# Mus musculus Smad nuclear-interacting protein 1 (Snip1)

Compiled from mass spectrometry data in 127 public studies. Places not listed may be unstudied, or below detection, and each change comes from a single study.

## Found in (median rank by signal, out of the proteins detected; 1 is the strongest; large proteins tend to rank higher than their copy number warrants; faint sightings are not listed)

  induced regulatory T cells [rank 1400 of 3800 (1 study)]
  activated CD4+ T cells [rank 1500 of 4600 (2 studies, 1100 to 2000)]
  muscle stem cells [rank 1900 of 6900 (1 study)]
  naive CD4+ T cells [rank 1500 of 4200 (2 studies, 1200 to 1900)]
  E0771 cells [rank 2300 of 6000 (1 study)]
  pluripotent stem cells [rank 2600 of 7000 (1 study)]
  Ba/F3 cells [rank 2400 of 5700 (1 study)]
  GT1-7 cells [rank 2100 of 4200 (1 study)]
  T cells [rank 2700 of 6800 (2 studies, 1700 to 3600)]
  IMG microglial cells [rank 3000 of 7700 (2 studies, 2500 to 3600)]
  embryonic fibroblasts [rank 3300 of 7700 (5 studies, 1400 to 6000)]
  marginal zone B cells [rank 2600 of 4900 (1 study)]
  splenic marginal zone B cells [rank 2600 of 4900 (1 study)]
  cytotoxic T cells [rank 3200 of 6600 (5 studies, 2900 to 4000)]
  NIH-3T3 cells [rank 3300 of 6800 (1 study)]
  bone marrow pro/pre-B cells [rank 2600 of 4200 (1 study)]
  J774A.1 cells [rank 3100 of 5900 (1 study)]
  CD4+ T cells [rank 3400 of 7100 (5 studies, 3100 to 4200)]
  CGR8 cells [rank 3200 of 6000 (1 study)]
  spleen B cells [rank 3200 of 5900 (2 studies)]
  glomerulus [rank 3300 of 6300 (3 studies, 3000 to 4500)]
  blood progenitor cells [rank 3900 of 8300 (1 study)]
  CD8+ T cells [rank 3500 of 6700 (9 studies, middle half 3400 to 3600)]
  retinal progenitor cells [rank 3000 of 4700 (1 study)]
  embryonic stem cells [rank 3400 of 6100 (11 studies, middle half 3000 to 3900)]
  Neuro-2a cells [rank 3700 of 7200 (2 studies, 3600 to 3900)]
  colon epithelial cells [rank 3900 of 7700 (1 study)]
  naive CD8+ T cells [rank 3000 of 4700 (2 studies, 2800 to 3300)]
  microglia [rank 3800 of 7200 (2 studies, 3500 to 4000)]
  BMA3.1A7 cells [rank 3300 of 5500 (1 study)]
  T-cell blasts [rank 2900 of 4100 (1 study)]
  Hepa 1-6 cells [rank 3500 of 6100 (2 studies, 3100 to 3900)]
  spleen [rank 4100 of 8200 (6 studies, 2000 to 5700)]
  bone marrow inflammatory monocytes [rank 3700 of 6700 (1 study)]
  hepatoma cells [rank 4200 of 8600 (1 study)]
  anterior presomitic mesoderm [rank 4000 of 7500 (1 study)]
  MH22a cells [rank 3700 of 6300 (1 study)]
  head [rank 3500 of 5800 (1 study)]
  spinal cord macrophages [rank 4200 of 8400 (1 study)]
  activated B cells [rank 4100 of 7800 (2 studies, 3900 to 4300)]
  immortalized bone marrow-derived macrophages [rank 3500 of 5700 (2 studies, 3300 to 3700)]
  C2C12 cells [rank 4000 of 7200 (1 study)]
  peritoneal exudate cells [rank 3200 of 4700 (1 study)]
  cancer-associated fibroblasts [rank 3500 of 5500 (1 study)]
  RAW264.7 cells [rank 3600 of 5700 (2 studies, 3500 to 3600)]
  natural killer cells [rank 3200 of 4600 (2 studies, 3100 to 3300)]
  Th2 cells [rank 4000 of 7200 (2 studies)]
  kidney [rank 3900 of 6800 (1 study)]
  embryo [rank 3600 of 5700 (1 study)]
  spinal cord stem cell cultures [rank 4200 of 7700 (1 study)]
  cortical neurons [rank 4000 of 7000 (2 studies, 2600 to 5500)]
  gastruloids [rank 3600 of 5500 (1 study)]
  kidney glomerulus [rank 4600 of 8800 (1 study)]
  MutuDC cells [rank 4000 of 6400 (1 study)]
  spermatocytes [rank 4200 of 7000 (1 study)]
  posterior presomitic mesoderm [rank 4300 of 7400 (1 study)]
  retina [rank 3900 of 6100 (3 studies, 3000 to 4300)]
  somites [rank 4400 of 7500 (1 study)]
  intestinal epithelial cells [rank 4400 of 7300 (1 study)]
  B cells [rank 4300 of 6800 (2 studies, 3500 to 5000)]
  round spermatids [rank 4400 of 7000 (1 study)]
  N9 microglia [rank 4200 of 6300 (1 study)]
  spermatogonia [rank 4500 of 7300 (1 study)]
  thymus [rank 4700 of 7900 (2 studies, 4600 to 4800)]
  hematopoietic progenitor cells [rank 4300 of 6600 (1 study)]
  γδT17 cells [rank 4200 of 6100 (1 study)]
  lymph node T cells [rank 4700 of 7000 (1 study)]
  bone marrow-derived macrophages [rank 5000 of 7800 (1 study)]
  cultured microglia [rank 4800 of 7000 (1 study)]
  ovary [rank 5100 of 7900 (1 study)]
  embryo head [rank 5000 of 7400 (1 study)]
  BV-2 cells [rank 5300 of 8100 (1 study)]
  testis [rank 5400 of 8400 (1 study)]
  subcutaneous adipose tissue [rank 5700 of 8700 (1 study)]
  visceral adipose tissue [rank 5800 of 8700 (1 study)]
  pancreatic islets [rank 5800 of 8500 (2 studies, 5700 to 5900)]

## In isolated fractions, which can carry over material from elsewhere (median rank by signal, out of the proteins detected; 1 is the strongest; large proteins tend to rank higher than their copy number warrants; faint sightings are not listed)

  lung, nuclear extract [rank 210 of 7400 (1 study)]
  kidney, nuclear extract [rank 320 of 7200 (1 study)]
  liver, nuclear extract [rank 410 of 6500 (1 study)]
  embryonic stem cells, chromatin [rank 1000 of 6100 (2 studies, 800 to 1200)]
  liver, membranes [rank 880 of 3400 (1 study)]
  C2C12 cells, nucleus [rank 1100 of 5800 (1 study)]
  embryonic stem cells, nucleus [rank 1400 of 6700 (1 study)]
  pluripotent stem cells, chromatin [rank 1400 of 5600 (1 study)]

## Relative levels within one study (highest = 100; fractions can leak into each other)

  fractions of neural stem cells: nucleus 100, cytosol 54, whole 35

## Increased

  decellularized extracellular matrix of colon from mice | DSS colitis day 10 vs healthy | 1.7× (n=5)
  mouse oocytes and preimplantation embryos | late 2-cell embryo vs late 1-cell embryo | quantified only in late 2-cell (n=3)

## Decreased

  sorted CD45-intermediate B220-intermediate IgM-negative pro- and pre-B cell precursors from bone marrow of mice | leukemia with homozygous mutant IL7R vs control pro/pre-B cells | 1.5× (n=3)
  mouse E14Tg2a embryonic stem cells | PD0325901 only (CHIR99021 withdrawn) for 3 days vs 2iL | 1.6× (n=3)
  kidney of C57BL/6J mice | 4 weeks vs 1 week of age | 3× (n=10)
  whole lung of C57BL/6 mice | old (24 months) vs young (3 months) | quantified only in young (n=4)
  cultured primary mouse mast cells | IgE, IL-4 and IL-33 vs untreated | 1.6× (n=4)

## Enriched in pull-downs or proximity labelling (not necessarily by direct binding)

  anti-HA pull-downs from mouse B3 pre-B cells | HA-IKZF1 wild-type pull-down vs control cells pull-down | 17× (n=3)
  EU-RNA click-chemistry pull-downs from mouse embryonic stem cells | EU-labelled vs no-EU control, 6 h of NANOG degradation | quantified only in EU 6 h (n=3)

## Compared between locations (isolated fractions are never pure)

  mouse neural stem cells | nucleus vs whole cell input | 2.9× higher (n=4)
  mouse neural stem cells | nucleus vs cytosol | 1.9× higher (n=4)
  Mus musculus T-cell blasts | TIS vs parental cell lysate | 5.1× higher (n=3)
  Mus musculus T-cell blasts | TIS vs parental cell lysate | 15× higher (n=3)

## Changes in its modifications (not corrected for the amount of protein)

  S144 phosphorylation (Q8BIZ6): cortex of 4-6 week-old mice | TrkC D240A;D242A knock-in vs wild type | 1.4× lower (n=4)
  S145 phosphorylation (Q8BIZ6): mouse Ba/F3 pro-B cells expressing JAK2 | JAK2 V617F vs wild-type JAK2, both untreated | quantified only in V617F untreated (n=4)
  S145 phosphorylation (Q8BIZ6): mouse Ba/F3 pro-B cells expressing JAK2 | EPO vs untreated, wild-type JAK2 | quantified only in WT EPO (n=4)
  S18 phosphorylation (Q8BIZ6): mouse Ba/F3 pro-B cells expressing JAK2 V617F | MEK inhibitor vs DMSO | 2.5× lower (n=4)
  S18 phosphorylation (Q8BIZ6): quiescent primary lung fibroblasts from mice, grown to confluence in culture | 450 mOsm/l medium vs 350 mOsm/l control, both at 37 °C | 1.5× lower (n=2)
  S18 phosphorylation (Q8BIZ6): quiescent primary lung fibroblasts from mice, grown to confluence in culture | 32 °C vs 37 °C, both in 350 mOsm/l medium | 1.4× higher (n=2)
  S18 phosphorylation (Q8BIZ6): mouse NIH3T3 cell clones stably expressing human Erk1 | day 3 vs day 1 after plating, Erk1 R84H | 1.9× lower (n=3)
  S381 phosphorylation (Q8BIZ6): quiescent primary lung fibroblasts from mice, grown to confluence in culture | 32 °C vs 37 °C, both in 350 mOsm/l medium | 1.5× higher (n=2)
  S50 phosphorylation (Q8BIZ6): mouse 3T3-L1 adipocytes differentiated in culture | TNF vs untreated, both insulin-stimulated | 1.5× lower (n=4)
  S89 phosphorylation (Q8BIZ6): mouse NMuMG mammary epithelial cells stably expressing the indicated construct | full-length Fgfr2 overexpression vs GFP | 3.2× higher (n=4)